Title: Brain biogenic amines in nurse-age (7-10 days) versus newly emerged honeybee (Apis mellifera) workers

Workers aged 7 to 10 days, which stay inside the hive and have a fully developed gut microbiota, were compared with bees on their day of emergence. Pooled brains were analysed by targeted LC-MS/MS for biogenic amines and related metabolites. Kynurenine is the first stable product of the main tryptophan-degrading pathway.

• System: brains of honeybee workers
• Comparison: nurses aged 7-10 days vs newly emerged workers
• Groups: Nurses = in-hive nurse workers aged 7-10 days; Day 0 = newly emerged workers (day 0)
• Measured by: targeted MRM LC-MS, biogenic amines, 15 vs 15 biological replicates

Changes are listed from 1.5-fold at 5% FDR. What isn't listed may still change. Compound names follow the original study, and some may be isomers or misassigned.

Of 6 compounds tested, none was higher and 4 lower in “Nurses” than in “Day 0”.

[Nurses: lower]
• Tyramine  3.7-fold, 15/15 agree
• Dopamine  1.9-fold, 15/15 agree
• Kynurenine  1.9-fold, 15/15 agree
• Octopamine  1.7-fold, 15/15 agree

The tyrosine-derived amines tyramine, dopamine and octopamine are all lower, and so is kynurenine. The in-hive workers were grouped by age, not by observed nursing behaviour.